Title: Pseudomonas aeruginosa Probable metalloprotease (PA5474)

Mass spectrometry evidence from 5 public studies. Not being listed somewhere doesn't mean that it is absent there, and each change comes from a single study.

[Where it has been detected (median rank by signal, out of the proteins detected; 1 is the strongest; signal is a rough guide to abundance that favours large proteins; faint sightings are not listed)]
• cultured cells [rank 2100 of 3900 (3 studies, 2100 to 2500)]
• cultured cells (Pseudomonas aeruginosa with Pseudomonas phage WCHPA-P1) [rank 2300 of 3400 (1 study)]

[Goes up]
• carbenicillin (4 h) vs untreated 4 h control [Pseudomonas aeruginosa clinical isolate LESB58 grown in cation-adjusted Mueller-Hinton broth]: 1.8x (n=4)